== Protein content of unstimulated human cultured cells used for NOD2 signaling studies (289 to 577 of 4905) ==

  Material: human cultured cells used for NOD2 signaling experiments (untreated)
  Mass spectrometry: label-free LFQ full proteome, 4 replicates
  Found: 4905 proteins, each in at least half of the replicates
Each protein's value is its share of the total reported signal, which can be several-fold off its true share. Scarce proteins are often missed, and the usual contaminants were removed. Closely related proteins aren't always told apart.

H3-7 [Q5TEC6]: 0.062%; FDPS [P14324]: 0.061%; H2AZ2/H2AZ1 [Q71UI9]: 0.061%; COTL1 [Q14019]: 0.061%; PAICS [P22234]: 0.061%; PRKCSH [P14314]: 0.061%; RPL18 [Q07020]: 0.061%; RPL13A [P40429]: 0.061%; FH [P07954]: 0.061%; OLA1 [Q9NTK5]: 0.06%; DDX3X [O00571]: 0.06%; ANXA2/ANXA2P2 [P07355]: 0.06%; LARS1 [Q9P2J5]: 0.06%; PAK2 [Q13177]: 0.06%; SOD1 [P00441]: 0.059%; ASS1 [P00966]: 0.059%; ST13/ST13P5 [P50502]: 0.059%; UQCRC2 [P22695]: 0.059%; COPB1 [P53618]: 0.059%; NUMA1 [Q14980]: 0.059%; RPL23 [P62829]: 0.058%; PSMD2 [Q13200]: 0.058%; ESYT1 [Q9BSJ8]: 0.058%; G6PD [P11413]: 0.058%; MCM4 [P33991]: 0.058%; RPL24 [P83731]: 0.058%.
DIAPH1 [O60610]: 0.058%; IARS1 [P41252]: 0.058%; SF3B2 [Q13435]: 0.058%; RAC2 [P15153]: 0.058%; ARHGDIA [P52565]: 0.057%; COPG1 [Q9Y678]: 0.057%; EIF2S3/EIF2S3B [P41091]: 0.057%; NUDC [Q9Y266]: 0.057%; RPN2 [P04844]: 0.057%; FABP5 [Q01469]: 0.057%; HNRNPAB [Q99729]: 0.057%; DHX15 [O43143]: 0.056%; RPS17 [P08708]: 0.056%; HDGF [P51858]: 0.056%; TRAP1 [Q12931]: 0.056%; FERMT3 [Q86UX7]: 0.056%; ECH1 [Q13011]: 0.056%; PFKL [P17858]: 0.056%; GCN1 [Q92616]: 0.055%; HCLS1 [P14317]: 0.055%; PABPC4 [Q13310]: 0.055%; PCBP2 [Q15366]: 0.055%; RANBP1 [P43487]: 0.054%; RPL18A [Q02543]: 0.054%; PTGES3 [Q15185]: 0.054%; SRSF1 [Q07955]: 0.054%.
FUS [P35637]: 0.054%; PSAT1 [Q9Y617]: 0.053%; EIF3B [P55884]: 0.053%; RPS16 [P62249]: 0.053%; H2AX [P16104]: 0.053%; RAP1B/RAP1BL [P61224]: 0.053%; ATIC [P31939]: 0.053%; SAMHD1 [Q9Y3Z3]: 0.053%; RPL14 [P50914]: 0.052%; SPTBN1 [Q01082]: 0.052%; DUT [P33316]: 0.052%; ARF1 [P84077]: 0.052%; RAB1A [P62820]: 0.052%; COLGALT1 [Q8NBJ5]: 0.052%; RPL31 [P62899]: 0.052%; MCM5 [P33992]: 0.051%; EFTUD2 [Q15029]: 0.051%; PPA1 [Q15181]: 0.051%; MYL12A/MYL12B [P19105]: 0.051%; PPP1CC [P36873]: 0.051%; DDB1 [Q16531]: 0.051%; CDC42 [P60953]: 0.05%; CACYBP [Q9HB71]: 0.05%; ZYX [Q15942]: 0.05%; PHB1 [P35232]: 0.05%; FLNB [O75369]: 0.05%.
RPS14 [P62263]: 0.05%; HNRNPF [P52597]: 0.049%; ANXA4 [P09525]: 0.049%; SF3B3 [Q15393]: 0.049%; RPL22 [P35268]: 0.049%; MCM2 [P49736]: 0.049%; PSMD1 [Q99460]: 0.049%; RPL10 [P27635]: 0.049%; EIF3C/EIF3CL [Q99613]: 0.049%; COPB2 [P35606]: 0.049%; UBE2N/UBE2NL [P61088]: 0.049%; S100A8 [P05109]: 0.049%; NSUN2 [Q08J23]: 0.049%; FEN1 [P39748]: 0.049%; YWHAQ [P27348]: 0.049%; SUPT16H [Q9Y5B9]: 0.048%; CSDE1 [O75534]: 0.048%; RPL27 [P61353]: 0.048%; IDH1 [O75874]: 0.048%; ARPC4 [P59998]: 0.048%; ACAT1 [P24752]: 0.048%; TOP1 [P11387]: 0.048%; GMPS [P49915]: 0.048%; ALDOC [P09972]: 0.047%; RPL30 [P62888]: 0.047%; RPS23 [P62266]: 0.047%.
HNRNPR [O43390]: 0.047%; TNPO1 [Q92973]: 0.047%; NUP210 [Q8TEM1]: 0.047%; NARS1 [O43776]: 0.047%; VDAC2 [P45880]: 0.047%; MKI67 [P46013]: 0.047%; EIF3L [Q9Y262]: 0.046%; EIF4B [P23588]: 0.046%; GART [P22102]: 0.046%; IGF2R [P11717]: 0.046%; AP2B1 [P63010]: 0.046%; KARS1 [Q15046]: 0.046%; HLA-A [P04439]: 0.046%; SLC25A3 [Q00325]: 0.045%; PRPF19 [Q9UMS4]: 0.045%; CSTB [P04080]: 0.045%; SF3A1 [Q15459]: 0.045%; TPM4 [P67936]: 0.045%; NPEPPS [P55786]: 0.045%; SARS1 [P49591]: 0.045%; LRRC59 [Q96AG4]: 0.045%; SRSF3 [P84103]: 0.045%; INPP5D [Q92835]: 0.045%; ATP2A2 [P16615]: 0.045%; IRF2BP2 [Q7Z5L9]: 0.045%; RPL29 [P47914]: 0.045%.
EIF2S1 [P05198]: 0.045%; CCAR2 [Q8N163]: 0.044%; FUBP1 [Q96AE4]: 0.044%; VDAC3 [Q9Y277]: 0.044%; LMAN2 [Q12907]: 0.044%; PSMA1 [P25786]: 0.044%; KHDRBS1 [Q07666]: 0.044%; ARHGAP1 [Q07960]: 0.044%; NAP1L1 [P55209]: 0.044%; PSME2 [Q9UL46]: 0.043%; G3BP1 [Q13283]: 0.043%; LASP1 [Q14847]: 0.043%; ATAD2 [Q6PL18]: 0.043%; RPS15A [P62244]: 0.043%; RANBP2 [P49792]: 0.043%; ADAR [P55265]: 0.043%; ERP44 [Q9BS26]: 0.042%; C1QBP [Q07021]: 0.042%; HMGB2 [P26583]: 0.042%; COX4I1 [P13073]: 0.042%; MTDH [Q86UE4]: 0.042%; RPS27 [P42677]: 0.042%; RARS1 [P54136]: 0.042%; LAP3 [P28838]: 0.042%; RNPEP [Q9H4A4]: 0.042%; DPYSL2 [Q16555]: 0.042%.
CAD [P27708]: 0.041%; IPO5 [O00410]: 0.041%; HADHB [P55084]: 0.041%; SERPINB1 [P30740]: 0.041%; PGM2 [Q96G03]: 0.041%; TPP2 [P29144]: 0.041%; LONP1 [P36776]: 0.041%; RPL9 [P32969]: 0.041%; SUMO2 [P61956]: 0.04%; ARCN1 [P48444]: 0.04%; RHOA [P61586]: 0.04%; PCNA [P12004]: 0.04%; HSP90AB2P [Q58FF8]: 0.04%; ERP29 [P30040]: 0.04%; PSMD11 [O00231]: 0.04%; ATP5PB [P24539]: 0.04%; LRRFIP1 [Q32MZ4]: 0.04%; CAPRIN1 [Q14444]: 0.04%; VPS35 [Q96QK1]: 0.04%; SQOR [Q9Y6N5]: 0.04%; CRIP1 [P50238]: 0.04%; VASP [P50552]: 0.039%; ATP6V1B2 [P21281]: 0.039%; RAB7A [P51149]: 0.039%; CDC37 [Q16543]: 0.039%; RPS21 [P63220]: 0.039%.
NAPRT [Q6XQN6]: 0.039%; UGGT1 [Q9NYU2]: 0.039%; UBA2 [Q9UBT2]: 0.039%; SRSF6 [Q13247]: 0.039%; RPL28 [P46779]: 0.039%; CYB5R3 [P00387]: 0.038%; UBE2L3 [P68036]: 0.038%; GRB2 [P62993]: 0.038%; CS [O75390]: 0.038%; RPL26 [P61254]: 0.038%; RAB11B [Q15907]: 0.038%; UQCRH/UQCRHL [P07919]: 0.038%; MAT2A [P31153]: 0.038%; U2AF2 [P26368]: 0.038%; DECR1 [Q16698]: 0.038%; DOCK8 [Q8NF50]: 0.038%; THRAP3 [Q9Y2W1]: 0.038%; BCAP31 [P51572]: 0.037%; ATP6V1A [P38606]: 0.037%; ANP32B [Q92688]: 0.037%; TOP2A [P11388]: 0.037%; ILF2 [Q12905]: 0.037%; TMPO [P42166]: 0.037%; PPA2 [Q9H2U2]: 0.037%; AKR1C2 [P52895]: 0.037%; NAA15 [Q9BXJ9]: 0.037%.
FMC1/LUC7L2 [Q96HJ9]: 0.037%; HP1BP3 [Q5SSJ5]: 0.037%; EIF4A3 [P38919]: 0.037%; PHB2 [Q99623]: 0.036%; QARS1 [P47897]: 0.036%; RPL34 [P49207]: 0.036%; AHSA1 [O95433]: 0.036%; DBI [P07108]: 0.036%; DDOST [P39656]: 0.036%; MARS1 [P56192]: 0.036%; DDX1 [Q92499]: 0.036%; EIF3F [O00303]: 0.036%; GRK2 [P25098]: 0.035%; NUCB2 [P80303]: 0.035%; IPO7 [O95373]: 0.035%; EIF2S2 [P20042]: 0.035%; RTN4 [Q9NQC3]: 0.035%; ECHS1 [P30084]: 0.035%; SF3A3 [Q12874]: 0.035%; PSMA6 [P60900]: 0.035%; GSPT1 [P15170]: 0.035%; CHD4 [Q14839]: 0.035%; RAB14 [P61106]: 0.035%; SRSF2 [Q01130]: 0.035%; PTPRF [P10586]: 0.035%; PPP2CA [P67775]: 0.035%.
ACAT2 [Q9BWD1]: 0.035%; KIF5B [P33176]: 0.035%; ALYREF [Q86V81]: 0.035%; DNAJA1 [P31689]: 0.035%; ETFA [P13804]: 0.034%; ENSA [O43768]: 0.034%; PSMC6 [P62333]: 0.034%; ERH [P84090]: 0.034%; NCAM1 [P13591]: 0.034%; ARPC5 [O15511]: 0.034%; DBNL [Q9UJU6]: 0.033%; DDX46 [Q7L014]: 0.033%; CAND1 [Q86VP6]: 0.033%; UPF1 [Q92900]: 0.033%; VAMP8 [Q9BV40]: 0.033%; RUVBL1 [Q9Y265]: 0.033%; CES1 [P23141]: 0.033%; MYBBP1A [Q9BQG0]: 0.033%; HUWE1 [Q7Z6Z7]: 0.033%; PSMB1 [P20618]: 0.033%; AKR7A2 [O43488]: 0.033%; PTPRC [P08575]: 0.033%; VAPA [Q9P0L0]: 0.033%; SRRT [Q9BXP5]: 0.033%; TRIM25 [Q14258]: 0.033%; GSTO1 [P78417]: 0.033%.
PSMD13 [Q9UNM6]: 0.032%; PTPN6 [P29350]: 0.032%; PSMC4 [P43686]: 0.032%; ARHGAP4 [P98171]: 0.032%; HNRNPUL2 [Q1KMD3]: 0.032%; HARS1 [P12081]: 0.032%; ATAD3A/ATAD3B [Q9NVI7]: 0.032%; SAFB [Q15424]: 0.032%; EIF3I [Q13347]: 0.032%; MT-CO2 [P00403]: 0.032%; CDK1 [P06493]: 0.032%; SSRP1 [Q08945]: 0.032%; SLC3A2 [P08195]: 0.032%; FBL [P22087]: 0.032%; EIF5B [O60841]: 0.032%; ECPAS [Q5VYK3]: 0.032%; RUVBL2 [Q9Y230]: 0.031%; EIF3E [P60228]: 0.031%; EIF3D [O15371]: 0.031%; SCP2 [P22307]: 0.031%; WDR11 [Q9BZH6]: 0.031%; TXNDC5 [Q8NBS9]: 0.031%; IDI1 [Q13907]: 0.031%; ATL3 [Q6DD88]: 0.031%; AP2A1 [O95782]: 0.031%; PSMA7 [O14818]: 0.031%.
PSMA3 [P25788]: 0.031%; SRSF7 [Q16629]: 0.031%; HDLBP [Q00341]: 0.031%.